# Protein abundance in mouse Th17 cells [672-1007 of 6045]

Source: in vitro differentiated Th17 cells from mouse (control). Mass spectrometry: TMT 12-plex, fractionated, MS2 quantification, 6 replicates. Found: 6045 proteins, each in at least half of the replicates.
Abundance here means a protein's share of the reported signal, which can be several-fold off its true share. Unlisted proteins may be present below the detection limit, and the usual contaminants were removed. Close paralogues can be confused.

• Zfc3h1 (Zinc finger, C3H1-type-containing) | 0.035%
• Calm2 (Calmodulin-2) | 0.035%
• Arid1b (AT-rich interactive domain-containing protein 1B) | 0.035%
• Rnf213 (E3 ubiquitin-protein ligase RNF213) | 0.035%
• Slc2a3 (Solute carrier family 2, facilitated glucose transporter member 3) | 0.035%
• Cenpe (Centromere-associated protein E) | 0.035%
• Nop58 (Nucleolar protein 58) | 0.035%
• Dis3 (Exosome complex exonuclease RRP44) | 0.035%
• Ebna1bp2 (Probable rRNA-processing protein EBP2) | 0.035%
• Eif3l (Eukaryotic translation initiation factor 3 subunit L) | 0.035%
• Cmtr1 (Cap-specific mRNA (nucleoside-2'-O-)-methyltransferase 1) | 0.035%
• Stat1 (Signal transducer and activator of transcription) | 0.035%
• Hgs (Hepatocyte growth factor-regulated tyrosine kinase substrate) | 0.035%
• Mrpl3 (Large ribosomal subunit protein uL3m) | 0.035%
• Rcc1 (Regulator of chromosome condensation) | 0.035%
• Ywhah (14-3-3 protein eta) | 0.035%
• Grk2 (Beta-adrenergic receptor kinase 1) | 0.035%
• Mcm4 (DNA replication licensing factor MCM4) | 0.035%
• H2-D1 (H-2 class I histocompatibility antigen, D-B alpha chain) | 0.034%
• Stk4 (Serine/threonine-protein kinase 4) | 0.034%
• Rps8 (Small ribosomal subunit protein eS8) | 0.034%
• Tmsb4x (Thymosin beta-4) | 0.034%
• Kbtbd11 (Kelch repeat and BTB domain-containing protein 11) | 0.034%
• Wdr3 (WD repeat-containing protein 3) | 0.034%
• Sart3 (Spliceosome associated factor 3, U4/U6 recycling protein) | 0.034%
• Cyc1 (Cytochrome c1, heme protein, mitochondrial) | 0.034%
• Septin7 (Septin-7) | 0.034%
• Btf3 (Transcription factor BTF3) | 0.034%
• Ecpas (Proteasome adapter and scaffold protein ECM29) | 0.034%
• Osbpl8 (Oxysterol-binding protein-related protein 8) | 0.034%
• Calu (Calumenin) | 0.034%
• Dhx37 (DEAH (Asp-Glu-Ala-His) box polypeptide 37) | 0.034%
• Mia2 (Melanoma inhibitory activity protein 2) | 0.034%
• Larp1 (La-related protein 1) | 0.034%
• Psmc5 (26S proteasome regulatory subunit 8) | 0.034%
• Ints7 (Integrator complex subunit 7) | 0.034%
• Rbm22 (Pre-mRNA-splicing factor RBM22) | 0.034%
• Ppp2r1a (Serine/threonine-protein phosphatase 2A 65 kDa regulatory subunit A alpha isoform) | 0.034%
• Def6 (Differentially expressed in FDCP 6) | 0.034%
• Chmp4b (Charged multivesicular body protein 4b) | 0.034%
• Krr1 (KRR1 small subunit processome component homolog) | 0.034%
• Lman1 (Protein ERGIC-53) | 0.034%
• Zap70 (Tyrosine-protein kinase ZAP-70) | 0.034%
• Sf3a3 (Splicing factor 3A subunit 3) | 0.034%
• Snrpd2 (Small nuclear ribonucleoprotein Sm D2) | 0.034%
• Kif23 (Kinesin-like protein KIF23) | 0.034%
• Evl (Ena/VASP-like protein) | 0.034%
• Usp9x (Ubiquitin carboxyl-terminal hydrolase 9X) | 0.034%
• Fkbp3 (Peptidyl-prolyl cis-trans isomerase FKBP3) | 0.034%
• Snx2 (Sorting nexin-2) | 0.034%
• Ddx24 (ATP-dependent RNA helicase DDX24) | 0.034%
• Ptk2b (Protein-tyrosine kinase 2-beta) | 0.034%
• Pnn (Pinin) | 0.033%
• Cap1 (Adenylyl cyclase-associated protein 1) | 0.033%
• Akap9 (A-kinase anchor protein 9) | 0.033%
• Acaca (Acetyl-CoA carboxylase 1) | 0.033%
• Lrba (Lipopolysaccharide-responsive and beige-like anchor protein) | 0.033%
• Pdk3 ([Pyruvate dehydrogenase (acetyl-transferring)] kinase isozyme 3, mitochondrial) | 0.033%
• Cd4 (T-cell surface glycoprotein CD4) | 0.033%
• Rpl13 (Large ribosomal subunit protein eL13) | 0.033%
• Golga5 (Golgin subfamily A member 5) | 0.033%
• Rbm15 (RNA-binding protein 15) | 0.033%
• Golga3 (Golgin subfamily A member 3) | 0.033%
• Acat1 (Acetyl-CoA acetyltransferase, mitochondrial) | 0.033%
• Srp68 (Signal recognition particle subunit SRP68) | 0.033%
• Rangap1 (Ran GTPase-activating protein 1) | 0.033%
• Nudt5 (ADP-sugar pyrophosphatase) | 0.033%
• Rftn1 (Raftlin) | 0.033%
• Ctps1 (CTP synthase 1) | 0.033%
• Prkdc (DNA-dependent protein kinase catalytic subunit) | 0.033%
• Snu13 (NHP2-like protein 1) | 0.033%
• Iap (IgE-binding protein) | 0.033%
• Tmf1 (TATA element modulatory factor) | 0.033%
• Phb1 (Prohibitin 1) | 0.033%
• Eif5a (Eukaryotic translation initiation factor 5A-1) | 0.033%
• Rps7 (Small ribosomal subunit protein eS7) | 0.033%
• Etv6 (Transcription factor ETV6) | 0.033%
• Ncbp3 (Nuclear cap-binding protein subunit 3) | 0.033%
• Cul2 (Cullin-2) | 0.033%
• Ewsr1 (RNA-binding protein EWS) | 0.033%
• Ak2 (Adenylate kinase 2, mitochondrial) | 0.033%
• Twf2 (Twinfilin-2) | 0.033%
• Eif3h (Eukaryotic translation initiation factor 3 subunit H) | 0.033%
• Kif15 (Kinesin-like protein KIF15) | 0.033%
• Uqcrfs1 (Cytochrome b-c1 complex subunit Rieske, mitochondrial) | 0.032%
• Rbbp7 (Histone-binding protein RBBP7) | 0.032%
• Ddx39a (ATP-dependent RNA helicase DDX39A) | 0.032%
• Pnkp (Bifunctional polynucleotide phosphatase/kinase) | 0.032%
• Rbm26 (RNA-binding protein 26) | 0.032%
• Dmap1 (DNA methyltransferase 1-associated protein 1) | 0.032%
• Eef1d (Elongation factor 1-delta) | 0.032%
• Srsf6 (Serine/arginine-rich splicing factor 6) | 0.032%
• Emb (Embigin) | 0.032%
• Hdac1 (Histone deacetylase 1) | 0.032%
• Helb (DNA helicase B) | 0.032%
• Tarbp1 (tRNA (guanosine(18)-2'-O)-methyltransferase TARBP1) | 0.032%
• Dhx15 (ATP-dependent RNA helicase DHX15) | 0.032%
• Wbp11 (WW domain-binding protein 11) | 0.032%
• Ogt (UDP-N-acetylglucosamine--peptide N-acetylglucosaminyltransferase 110 kDa subunit) | 0.032%
• Sec31a (Protein transport protein Sec31A) | 0.032%
• Dnajb1 (DnaJ homolog subfamily B member 1) | 0.032%
• Arhgef1 (Rho guanine nucleotide exchange factor 1) | 0.032%
• G3bp1 (Ras GTPase-activating protein-binding protein 1) | 0.032%
• Vbp1 (Prefoldin subunit 3) | 0.032%
• Lmnb2 (Lamin-B2) | 0.032%
• Tex10 (Testis-expressed protein 10) | 0.032%
• Wnk1 (Serine/threonine-protein kinase WNK1) | 0.032%
• Kif5b (Kinesin-1 heavy chain) | 0.032%
• Dnajc13 (DnaJ heat shock protein family (Hsp40) member C13) | 0.032%
• Polr1a (DNA-directed RNA polymerase I subunit RPA1) | 0.032%
• Psmd5 (26S proteasome non-ATPase regulatory subunit 5) | 0.032%
• Ddx41 (Probable ATP-dependent RNA helicase DDX41) | 0.032%
• Hmgn2 (Non-histone chromosomal protein HMG-17) | 0.032%
• Dnajc8 (DnaJ homolog subfamily C member 8) | 0.032%
• Fdps (Farnesyl pyrophosphate synthase) | 0.032%
• Ppa1 (Inorganic pyrophosphatase) | 0.032%
• Clybl (Citramalyl-CoA lyase, mitochondrial) | 0.032%
• Atp6v1a (V-type proton ATPase catalytic subunit A) | 0.032%
• Rad23b (UV excision repair protein RAD23 homolog B) | 0.032%
• Sec63 (Translocation protein SEC63 homolog) | 0.032%
• Mtarc2 (Mitochondrial amidoxime reducing component 2) | 0.032%
• Dnmt3a (DNA (cytosine-5)-methyltransferase 3A) | 0.031%
• Plek (Pleckstrin) | 0.031%
• Sucla2 (Succinate--CoA ligase [ADP-forming] subunit beta, mitochondrial) | 0.031%
• Fkbp5 (Peptidyl-prolyl cis-trans isomerase FKBP5) | 0.031%
• Riox2 (Ribosomal oxygenase 2) | 0.031%
• Golga2 (Golgin subfamily A member 2) | 0.031%
• Tap1 (Antigen peptide transporter 1) | 0.031%
• Nckap1l (Nck-associated protein 1-like) | 0.031%
• Fen1 (Flap endonuclease 1) | 0.031%
• Nherf1 (Na(+)/H(+) exchange regulatory cofactor NHE-RF1) | 0.031%
• Chaf1a (Chromatin assembly factor 1 subunit A) | 0.031%
• Got1 (Aspartate aminotransferase, cytoplasmic) | 0.031%
• Actr3 (Actin-related protein 3) | 0.031%
• Gmps (GMP synthase [glutamine-hydrolyzing]) | 0.031%
• Pphln1 (Periphilin-1) | 0.031%
• Lrrc40 (Leucine rich repeat containing 40, isoform CRA_a) | 0.031%
• Rps15a (Small ribosomal subunit protein uS8) | 0.031%
• Hnrnpr (Heterogeneous nuclear ribonucleoprotein R) | 0.031%
• Nup54 (Nuclear pore complex protein Nup54) | 0.031%
• Ppid (Peptidyl-prolyl cis-trans isomerase D) | 0.031%
• Fbl (rRNA 2'-O-methyltransferase fibrillarin) | 0.031%
• Uba2 (SUMO-activating enzyme subunit 2) | 0.031%
• Dlst (Dihydrolipoyllysine-residue succinyltransferase component of 2-oxoglutarate dehydrogenase complex, mitochondrial) | 0.031%
• Me2 (NAD-dependent malic enzyme, mitochondrial) | 0.031%
• Utp14a (U3 small nucleolar RNA-associated protein 14 homolog A) | 0.031%
• Ccdc88b (Coiled-coil domain-containing protein 88B) | 0.031%
• Nt5c2 (Cytosolic purine 5'-nucleotidase) | 0.031%
• Psmc6 (26S proteasome regulatory subunit 10B) | 0.031%
• Iqgap2 (Ras GTPase-activating-like protein IQGAP2) | 0.031%
• Cwc22 (Pre-mRNA-splicing factor CWC22 homolog) | 0.031%
• Pik3r1 (Phosphatidylinositol 3-kinase regulatory subunit alpha) | 0.031%
• Nans (N-acetylneuraminate-9-phosphate synthase) | 0.031%
• Dbnl (Drebrin-like protein) | 0.031%
• Urb1 (Nucleolar pre-ribosomal-associated protein 1) | 0.031%
• Ddx19a (ATP-dependent RNA helicase DDX19A) | 0.031%
• Echs1 (Enoyl-CoA hydratase, mitochondrial) | 0.031%
• Larp7 (La-related protein 7) | 0.031%
• Efhd2 (EF-hand domain-containing protein D2) | 0.031%
• Septin9 (Septin-9) | 0.031%
• Hdgfl2 (Hepatoma-derived growth factor-related protein 2) | 0.031%
• Pcca (Propionyl-CoA carboxylase alpha chain, mitochondrial) | 0.031%
• Thumpd1 (THUMP domain-containing protein 1) | 0.031%
• Trip11 (Thyroid hormone receptor interactor 11) | 0.03%
• Dst (Dystonin) | 0.03%
• Rab1b (Ras-related protein Rab-1B) | 0.03%
• Plaa (Phospholipase A-2-activating protein) | 0.03%
• Nup188 (Nucleoporin NUP188) | 0.03%
• Lnpep (Leucyl-cystinyl aminopeptidase) | 0.03%
• Mri1 (Methylthioribose-1-phosphate isomerase) | 0.03%
• Myl6 (Myosin light polypeptide 6) | 0.03%
• Mfap1b (Microfibrillar-associated protein 1B) | 0.03%
• Tapbp (Tapasin) | 0.03%
• Fkbp4 (Peptidyl-prolyl cis-trans isomerase FKBP4) | 0.03%
• Upf1 (Regulator of nonsense transcripts 1) | 0.03%
• Yme1l1 (ATP-dependent zinc metalloprotease YME1L1) | 0.03%
• Bdh1 (D-beta-hydroxybutyrate dehydrogenase, mitochondrial) | 0.03%
• Virma (Protein virilizer homolog) | 0.03%
• Fam107b (Protein FAM107B) | 0.03%
• Rab3gap2 (Rab3 GTPase-activating protein non-catalytic subunit) | 0.03%
• Impdh2 (Inosine-5'-monophosphate dehydrogenase 2) | 0.03%
• Crnkl1 (Crooked neck-like protein 1) | 0.03%
• Gna13 (Guanine nucleotide-binding protein subunit alpha-13) | 0.03%
• Dhx29 (ATP-dependent RNA helicase DHX29) | 0.03%
• Gsr (Glutathione reductase, mitochondrial) | 0.03%
• Snrnp40 (U5 small nuclear ribonucleoprotein 40 kDa protein) | 0.03%
• Osbp (Oxysterol-binding protein 1) | 0.03%
• Gak (Cyclin-G-associated kinase) | 0.03%
• Ctr9 (RNA polymerase-associated protein CTR9 homolog) | 0.03%
• Gimap7 (GTPase, IMAP family member 7) | 0.03%
• Rrs1 (Ribosome biogenesis regulatory protein homolog) | 0.03%
• Ppme1 (Protein phosphatase methylesterase 1) | 0.029%
• Rbm19 (Probable RNA-binding protein 19) | 0.029%
• Adar (Double-stranded RNA-specific adenosine deaminase) | 0.029%
• B4galnt1 (Beta-1,4 N-acetylgalactosaminyltransferase 1) | 0.029%
• Rps9 (Small ribosomal subunit protein uS4) | 0.029%
• Atp6v1b2 (V-type proton ATPase subunit B, brain isoform) | 0.029%
• Prrc2a (Protein PRRC2A) | 0.029%
• Ftsj3 (pre-rRNA 2'-O-ribose RNA methyltransferase FTSJ3) | 0.029%
• Aco1 (Cytoplasmic aconitate hydratase) | 0.029%
• Gfm1 (Elongation factor G, mitochondrial) | 0.029%
• Kri1 (Protein KRI1 homolog) | 0.029%
• Mrpl37 (Large ribosomal subunit protein mL37) | 0.029%
• Rpsa (Small ribosomal subunit protein uS2) | 0.029%
• Cd47 (Leukocyte surface antigen CD47) | 0.029%
• Zzef1 (Zinc finger ZZ-type and EF-hand domain-containing protein 1) | 0.029%
• Exoc1 (Exocyst complex component 1) | 0.029%
• Gtf2b (Transcription initiation factor IIB) | 0.029%
• Srsf7 (Serine/arginine-rich splicing factor 7) | 0.029%
• Rpl36 (Large ribosomal subunit protein eL36) | 0.029%
• Smc5 (Structural maintenance of chromosomes protein 5) | 0.029%
• Gart (Trifunctional purine biosynthetic protein adenosine-3) | 0.029%
• Hells (Lymphocyte-specific helicase) | 0.029%
• Setd3 (Actin-histidine N-methyltransferase) | 0.029%
• Dctn2 (Dynactin subunit 2) | 0.029%
• Prex1 (Phosphatidylinositol 3,4,5-trisphosphate-dependent Rac exchanger 1 protein) | 0.029%
• Septin11 (Septin-11) | 0.029%
• Elavl1 (ELAV-like protein 1) | 0.029%
• G6pdx (Glucose-6-phosphate 1-dehydrogenase X) | 0.029%
• Ints4 (Integrator complex subunit 4) | 0.029%
• Flii (Protein flightless-1 homolog) | 0.029%
• Ppig (Peptidyl-prolyl cis-trans isomerase G) | 0.029%
• Tpd52l2 (Tumor protein D54) | 0.029%
• Snrpa1 (U2 small nuclear ribonucleoprotein A') | 0.029%
• Nedd8 (Ubiquitin-like protein NEDD8) | 0.029%
• Abi1 (Abl interactor 1) | 0.029%
• Rps16 (Small ribosomal subunit protein uS9) | 0.029%
• Slc25a12 (Electrogenic aspartate/glutamate antiporter SLC25A12, mitochondrial) | 0.029%
• Zc3hav1 (Zinc finger CCCH-type antiviral protein 1) | 0.029%
• Hnrnpul1 (Heterogeneous nuclear ribonucleoprotein U-like protein 1) | 0.029%
• Gng5 (Guanine nucleotide-binding protein G(I)/G(S)/G(O) subunit gamma-5) | 0.029%
• Capzb (F-actin-capping protein subunit beta) | 0.029%
• Ddx47 (Probable ATP-dependent RNA helicase DDX47) | 0.029%
• Tomm34 (Mitochondrial import receptor subunit TOM34) | 0.029%
• Abce1 (ATP-binding cassette sub-family E member 1) | 0.028%
• Cdk5rap3 (CDK5 regulatory subunit-associated protein 3) | 0.028%
• Rb1 (Retinoblastoma-associated protein) | 0.028%
• Usp15 (Ubiquitin carboxyl-terminal hydrolase 15) | 0.028%
• Prkcsh (Glucosidase 2 subunit beta) | 0.028%
• Stxbp2 (Syntaxin-binding protein 2) | 0.028%
• Dnajc3 (DnaJ homolog subfamily C member 3) | 0.028%
• Fermt3 (Fermitin family homolog 3) | 0.028%
• Irgm1 (Immunity-related GTPase family M protein 1) | 0.028%
• Rpl30 (Large ribosomal subunit protein eL30) | 0.028%
• Atp5mg (ATP synthase F(0) complex subunit g, mitochondrial) | 0.028%
• Sec16a (Protein transport protein Sec16A) | 0.028%
• Rfc5 (Replication factor C subunit 5) | 0.028%
• Gmip (GEM-interacting protein) | 0.028%
• Polr3a (DNA-directed RNA polymerase subunit) | 0.028%
• Eef1e1 (Eukaryotic translation elongation factor 1 epsilon-1) | 0.028%
• Prkar1a (cAMP-dependent protein kinase type I-alpha regulatory subunit) | 0.028%
• Rbm5 (RNA-binding protein 5) | 0.028%
• Taok3 (Serine/threonine-protein kinase TAO3) | 0.028%
• Iigp1 (Interferon-inducible GTPase 1) | 0.028%
• Dnaja2 (DnaJ homolog subfamily A member 2) | 0.028%
• Rpl35a (Large ribosomal subunit protein eL33) | 0.028%
• Pfdn2 (Prefoldin subunit 2) | 0.028%
• Setd2 (Histone-lysine N-methyltransferase SETD2) | 0.028%
• Pum2 (Pumilio homolog 2) | 0.028%
• Psma4 (Proteasome subunit alpha type-4) | 0.028%
• Nucb1 (Nucleobindin-1) | 0.028%
• Gtpbp4 (GTP-binding protein 4) | 0.028%
• Senp1 (Sentrin-specific protease 1) | 0.028%
• Faf2 (FAS-associated factor 2) | 0.028%
• Tardbp (TAR DNA-binding protein 43) | 0.028%
• Thoc1 (THO complex subunit 1) | 0.028%
• Pygb (Glycogen phosphorylase, brain form) | 0.028%
• Gtf3c1 (General transcription factor 3C polypeptide 1) | 0.028%
• Dhx38 (DEAH (Asp-Glu-Ala-His) box polypeptide 38) | 0.028%
• Flot2 (Flotillin-2) | 0.028%
• Idh3b (Isocitrate dehydrogenase) | 0.028%
• Spg7 (Mitochondrial inner membrane m-AAA protease component paraplegin) | 0.028%
• Rpl19 (Large ribosomal subunit protein eL19) | 0.028%
• Sdha (Succinate dehydrogenase [ubiquinone] flavoprotein subunit, mitochondrial) | 0.028%
• Uchl5 (Ubiquitin carboxyl-terminal hydrolase isozyme L5) | 0.028%
• Cebpz (CCAAT/enhancer-binding protein zeta) | 0.028%
• Cdc73 (Parafibromin) | 0.028%
• Nol9 (Polynucleotide 5'-hydroxyl-kinase NOL9) | 0.028%
• Parp3 (Protein mono-ADP-ribosyltransferase PARP3) | 0.028%
• Gstk1 (Glutathione S-transferase kappa 1) | 0.028%
• Ppwd1 (Peptidylprolyl isomerase domain and WD repeat-containing protein 1) | 0.028%
• Nap1l4 (Nucleosome assembly protein 1-like 4) | 0.028%
• Kdm5b (Lysine-specific demethylase 5B) | 0.028%
• Nol11 (Nucleolar protein 11) | 0.027%
• RTRAF (RNA transcription, translation and transport factor protein) | 0.027%
• Wasf2 (Actin-binding protein WASF2) | 0.027%
• Park7 (Parkinson disease protein 7 homolog) | 0.027%
• Nup214 (Nuclear pore complex protein Nup214) | 0.027%
• Elp1 (Elongator complex protein 1) | 0.027%
• Hdac2 (Histone deacetylase 2) | 0.027%
• Fsaf1 (40S small subunit processome assembly factor 1) | 0.027%
• St13 (Hsc70-interacting protein) | 0.027%
• Gbf1 (Golgi-specific brefeldin A-resistance guanine nucleotide exchange factor 1) | 0.027%
• Ubxn1 (UBX domain-containing protein 1) | 0.027%
• Itpr1 (Inositol 1,4,5-trisphosphate-gated calcium channel ITPR1) | 0.027%
• Trmt2a (tRNA (uracil-5-)-methyltransferase homolog A) | 0.027%
• Wtap (Pre-mRNA-splicing regulator WTAP) | 0.027%
• Camk2d (Calcium/calmodulin-dependent protein kinase type II subunit delta) | 0.027%
• Tamm41 (Phosphatidate cytidylyltransferase, mitochondrial) | 0.027%
• Eif3e (Eukaryotic translation initiation factor 3 subunit E) | 0.027%
• Git2 (ARF GTPase-activating protein GIT2) | 0.027%
• Stk24 (Serine/threonine-protein kinase 24) | 0.027%
• Dld (Dihydrolipoyl dehydrogenase, mitochondrial) | 0.027%
• Kmt2a (Histone-lysine N-methyltransferase 2A) | 0.027%
• Fabp5 (Fatty acid-binding protein 5) | 0.027%
• Kntc1 (Kinetochore-associated protein 1) | 0.027%
• Tial1 (Nucleolysin TIAR) | 0.027%
• Psma6 (Proteasome subunit alpha type-6) | 0.027%
• Arhgap45 (Rho GTPase-activating protein 45) | 0.027%
• Ncaph (Condensin complex subunit 2) | 0.027%
• Ptpn2 (Tyrosine-protein phosphatase non-receptor type 2) | 0.027%
• Bccip (BRCA2 and CDKN1A-interacting protein) | 0.027%
• Tpm4 (Tropomyosin alpha-4 chain) | 0.027%
• Cul3 (Cullin-3) | 0.027%
• Nol8 (Nucleolar protein 8) | 0.027%
• Arhgef6 (Rho guanine nucleotide exchange factor 6) | 0.027%
• Mvp (Major vault protein) | 0.027%
• Gbp7 (Guanylate-binding protein 7) | 0.027%
• Arid4a (AT-rich interactive domain-containing protein 4A) | 0.027%
• Urb2 (URB2 ribosome biogenesis 2 homolog (S. cerevisiae)) | 0.027%
• Surf6 (Surfeit locus protein 6) | 0.027%
• Scaf11 (SR-related CTD-associated factor 11) | 0.027%
• Noc3l (Nucleolar complex protein 3 homolog) | 0.027%
• Mphosph8 (M-phase phosphoprotein 8) | 0.027%
• Ruvbl1 (RuvB-like 1) | 0.027%
• Rapgef6 (Rap guanine nucleotide exchange factor (GEF) 6) | 0.027%
• Sun2 (SUN domain-containing protein 2) | 0.027%
• Prpf31 (U4/U6 small nuclear ribonucleoprotein Prp31) | 0.027%
• Psmd1 (26S proteasome non-ATPase regulatory subunit 1) | 0.027%
• Xab2 (Pre-mRNA-splicing factor SYF1) | 0.027%
• Dcps (m7GpppX diphosphatase) | 0.027%
• Sfswap (Splicing factor, suppressor of white-apricot homolog) | 0.027%
• Usp25 (Ubiquitin carboxyl-terminal hydrolase 25) | 0.027%
• Atp6v1c1 (V-type proton ATPase subunit C 1) | 0.027%
• Pdhb (Pyruvate dehydrogenase E1 component subunit beta, mitochondrial) | 0.027%
• Vdac2 (Voltage-dependent anion-selective channel protein 2) | 0.027%